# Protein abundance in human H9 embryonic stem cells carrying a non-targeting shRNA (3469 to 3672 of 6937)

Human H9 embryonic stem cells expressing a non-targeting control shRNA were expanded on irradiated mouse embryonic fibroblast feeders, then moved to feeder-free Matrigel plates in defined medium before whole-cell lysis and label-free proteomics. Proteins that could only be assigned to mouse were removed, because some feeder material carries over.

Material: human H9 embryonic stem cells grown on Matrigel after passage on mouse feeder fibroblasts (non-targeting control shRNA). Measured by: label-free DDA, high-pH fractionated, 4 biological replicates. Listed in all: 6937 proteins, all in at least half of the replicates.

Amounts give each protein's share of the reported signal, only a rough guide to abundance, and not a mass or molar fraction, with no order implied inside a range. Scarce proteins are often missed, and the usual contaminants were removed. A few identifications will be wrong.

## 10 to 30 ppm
  AAMP, Angio-associated migratory cell protein
  ABCB7, Iron-sulfur clusters transporter ABCB7, mitochondrial
  ABRAXAS2, BRISC complex subunit Abraxas 2
  ACAD10, Acyl-CoA dehydrogenase family member 10
  ACBD5, Acyl-CoA-binding domain-containing protein 5
  ACTR5, Actin-related protein 5
  ADISSP, Adipose-secreted signaling protein
  AFG2B, ATPase family gene 2 protein homolog B
  ANXA7, Annexin A7
  AP2A2, AP-2 complex subunit alpha-2
  ASS1, Argininosuccinate synthase
  ATAD5, ATPase family AAA domain-containing protein 5
  ATF1, Cyclic AMP-dependent transcription factor ATF-1
  ATG5, Autophagy protein 5
  ATPAF1, ATP synthase mitochondrial F1 complex assembly factor 1
  BCL10, B-cell lymphoma/leukemia 10
  BDH2, Dehydrogenase/reductase SDR family member 6
  BICRA, BRD4-interacting chromatin-remodeling complex-associated protein
  BLVRB, Flavin reductase (NADPH)
  C1orf174, UPF0688 protein C1orf174
  C2orf69, Mitochondrial protein C2orf69
  CAMSAP1, Calmodulin-regulated spectrin-associated protein 1
  CCDC59, Thyroid transcription factor 1-associated protein 26
  CDK13, Cyclin-dependent kinase 13
  CDYL, Chromodomain Y-like protein
  CEMIP2, Cell surface hyaluronidase CEMIP2
  CENPC, Centromere protein C
  CHST14, Carbohydrate sulfotransferase 14
  CIAO2B, Cytosolic iron-sulfur assembly component 2B
  CIT, Citron Rho-interacting kinase
  CLIP1, CAP-Gly domain-containing linker protein 1
  CLIP2, CAP-Gly domain-containing linker protein 2
  CLSTN1, Calsyntenin-1
  COQ8B, Atypical kinase COQ8B, mitochondrial
  CORO1C, Coronin-1C
  COX15, Heme A synthase COX15
  CPNE1, Copine-1
  CSNK1E, Casein kinase I isoform epsilon
  CTSK, Cathepsin K
  CTTNBP2NL, CTTNBP2 N-terminal-like protein
  CUTC, Copper homeostasis protein cutC homolog
  CXXC1, CXXC-type zinc finger protein 1
  DAGLB, Diacylglycerol lipase-beta
  DCP1B, mRNA-decapping enzyme 1B
  DGCR8, Microprocessor complex subunit DGCR8
  DOCK6, Dedicator of cytokinesis protein 6
  DPYSL5, Dihydropyrimidinase-related protein 5
  DUSP3, Dual specificity protein phosphatase 3
  Dynll1/Dynll2, Dynein light chain 1, cytoplasmic
  EEPD1, Endonuclease/exonuclease/phosphatase family domain-containing protein 1
  EIF2S3/EIF2S3B, Eukaryotic translation initiation factor 2 subunit 3
  ELOVL1, Very long chain fatty acid elongase 1
  ENDOG, Endonuclease G, mitochondrial
  ERGIC3, Endoplasmic reticulum-Golgi intermediate compartment protein 3
  FAM120B, Constitutive coactivator of peroxisome proliferator-activated receptor gamma
  FAM133B/FAM133A, Protein FAM133B
  FAM162A, Protein FAM162A
  FAM177A1, Protein FAM177A1
  FAM20B, Glycosaminoglycan xylosylkinase
  FAM210A, Protein FAM210A
  FBXO22, F-box only protein 22
  FLT1, Vascular endothelial growth factor receptor 1
  FOXK1, Forkhead box protein K1
  FRYL, Protein furry homolog-like
  GALNS, N-acetylgalactosamine-6-sulfatase
  GATC, Glutamyl-tRNA(Gln) amidotransferase subunit C, mitochondrial
  GLS, Glutaminase kidney isoform, mitochondrial
  GMPR2, GMP reductase 2
  GNAI1, Guanine nucleotide-binding protein G(i) subunit alpha-1
  GOLM2, Protein GOLM2
  GOLPH3, Golgi phosphoprotein 3
  GPAA1, GPI-anchor transamidase component GPAA1
  GPC1, Glypican-1
  GRK6, G protein-coupled receptor kinase 6
  H1-6, Histone H1t
  Hikeshi, Protein Hikeshi
  HS1BP3, HCLS1-binding protein 3
  HSPA13, Heat shock 70 kDa protein 13
  IKBIP, Inhibitor of nuclear factor kappa-B kinase-interacting protein
  INO80, Chromatin-remodeling ATPase INO80
  INTS14, Integrator complex subunit 14
  INTS7, Integrator complex subunit 7
  ISCA2, Iron-sulfur cluster assembly 2 homolog, mitochondrial
  KIAA1143, Uncharacterized protein KIAA1143
  LAMTOR5, Ragulator complex protein LAMTOR5
  LENG1, Leukocyte receptor cluster member 1
  LGALS3BP, Galectin-3-binding protein
  LIAS, Lipoyl synthase, mitochondrial
  LMAN2L, VIP36-like protein
  LMNA, Prelamin-A/C
  LRSAM1, E3 ubiquitin-protein ligase LRSAM1
  LSM5, U6 snRNA-associated Sm-like protein LSm5
  MAP7D1, MAP7 domain-containing protein 1
  MARK3, MAP/microtubule affinity-regulating kinase 3
  MB21D2, Nucleotidyltransferase MB21D2
  MCU, Calcium uniporter protein, mitochondrial
  MED17, Mediator of RNA polymerase II transcription subunit 17
  METTL17, Ribosome assembly protein METTL17, mitochondrial
  MICU2, Calcium uptake protein 2, mitochondrial
  MID1, E3 ubiquitin-protein ligase Midline-1
  MINPP1, Multiple inositol polyphosphate phosphatase 1
  MMGT1, ER membrane protein complex subunit 5
  MORC3, MORC family CW-type zinc finger protein 3
  MRM1, rRNA methyltransferase 1, mitochondrial
  MRPL43, Large ribosomal subunit protein mL43
  MRPL55, Large ribosomal subunit protein mL55
  MTMR2, Phosphatidylinositol-3,5-bisphosphate 3-phosphatase MTMR2
  MVK, Mevalonate kinase
  Myl1/Myl3, Myosin light chain 1/3, skeletal muscle isoform
  N4BP3, NEDD4-binding protein 3
  NADK2, NAD kinase 2, mitochondrial
  NAPA, Alpha-soluble NSF attachment protein
  NCDN, Neurochondrin
  NCK1, SH2/SH3 adapter protein NCK1
  NEDD1, Protein NEDD1
  NFATC2IP, NFATC2-interacting protein
  NFXL1, NF-X1-type zinc finger protein NFXL1
  NHSL1, NHS-like protein 1
  NIN, Ninein
  NME7, Nucleoside diphosphate kinase homolog 7
  NOVA2, RNA-binding protein Nova-2
  NUCB2, Nucleobindin-2
  NUP42, Nucleoporin NUP42
  OIP5, Protein Mis18-beta
  OSTC, Oligosaccharyltransferase complex subunit OSTC
  PASK, PAS domain-containing serine/threonine-protein kinase
  PHRF1, PHD and RING finger domain-containing protein 1
  PIKFYVE, 1-phosphatidylinositol 3-phosphate 5-kinase
  PIP4P2, Type 2 phosphatidylinositol 4,5-bisphosphate 4-phosphatase
  PLEKHA7, Pleckstrin homology domain-containing family A member 7
  PLXNB1, Plexin-B1
  POLE3, DNA polymerase epsilon subunit 3
  PPP2R5C, Serine/threonine-protein phosphatase 2A 56 kDa regulatory subunit gamma isoform
  Praf2, PRA1 family protein 2
  PREB, Guanine nucleotide-exchange factor SEC12
  PRPF39, Pre-mRNA-processing factor 39
  PSMB5, Proteasome subunit beta type-5
  PTDSS1, Phosphatidylserine synthase 1
  PTP4A2/PTP4A1, Protein tyrosine phosphatase type IVA 2
  PUM1, Pumilio homolog 1
  PUM2, Pumilio homolog 2
  PURB, Transcriptional regulator protein Pur-beta
  Q6ZSR9, Uncharacterized protein FLJ45252
  RALGAPB, Ral GTPase-activating protein subunit beta
  RANBP9, Ran-binding protein 9
  Rap1a, Ras-related protein Rap-1A
  RARS2, Probable arginine--tRNA ligase, mitochondrial
  RASA1, Ras GTPase-activating protein 1
  RASAL2, Ras GTPase-activating protein nGAP
  RBM3, RNA-binding protein 3
  Rere, Arginine-glutamic acid dipeptide repeats protein
  RFX1, MHC class II regulatory factor RFX1
  RMND1, Required for meiotic nuclear division protein 1 homolog
  RNF214, RING finger protein 214
  ROCK2, Rho-associated protein kinase 2
  RPUSD2, Pseudouridylate synthase RPUSD2
  Rragc/Rragd, Ras-related GTP-binding protein C
  SDC1, Syndecan-1
  SDE2, Splicing regulator SDE2
  SDR39U1, Epimerase family protein SDR39U1
  SEPTIN6, Septin-6
  SHOC2, Leucine-rich repeat protein SHOC-2
  SIRT5, NAD-dependent protein deacylase sirtuin-5, mitochondrial
  SKP2, S-phase kinase-associated protein 2
  SLC1A3, Excitatory amino acid transporter 1
  SLC30A1, Proton-coupled zinc antiporter SLC30A1
  SLC35F2, Solute carrier family 35 member F2
  SMC5, Structural maintenance of chromosomes protein 5
  SMG8, Nonsense-mediated mRNA decay factor SMG8
  SMYD5, Protein-lysine N-trimethyltransferase SMYD5
  SNX33, Sorting nexin-33
  SPATS2, Spermatogenesis-associated serine-rich protein 2
  SPINDOC, Spindlin interactor and repressor of chromatin-binding protein
  SPPL2B, Signal peptide peptidase-like 2B
  SQSTM1, Sequestosome-1
  STAT5B/STAT5A, Signal transducer and activator of transcription 5B
  STXBP4, Syntaxin-binding protein 4
  SUOX, Sulfite oxidase, mitochondrial
  SYNRG, Synergin gamma
  TAX1BP3, Tax1-binding protein 3
  TCEAL4, Transcription elongation factor A protein-like 4
  THAP12, 52 kDa repressor of the inhibitor of the protein kinase
  THOC2, THO complex subunit 2
  TJAP1, Tight junction-associated protein 1
  TMEM177, Transmembrane protein 177
  TMEM223, Transmembrane protein 223
  TOP3B, DNA topoisomerase 3-beta-1
  TRAF2, TNF receptor-associated factor 2
  TRAPPC12, Trafficking protein particle complex subunit 12
  TRIM2, Tripartite motif-containing protein 2
  TRIM21, E3 ubiquitin-protein ligase TRIM21
  TRIP10, Cdc42-interacting protein 4
  TSC2, Tuberin
  TTI2, TELO2-interacting protein 2
  URI1, Unconventional prefoldin RPB5 interactor 1
  VTI1B, Vesicle transport through interaction with t-SNAREs homolog 1B
  VWA5A, von Willebrand factor A domain-containing protein 5A
  WIPF2, WAS/WASL-interacting protein family member 2
  WNK2, Serine/threonine-protein kinase WNK2
  YIF1B, Protein YIF1B
  ZHX2, Zinc fingers and homeoboxes protein 2
  ZNF346, Zinc finger protein 346
  ZNF644, Zinc finger protein 644
  ZNF830, Zinc finger protein 830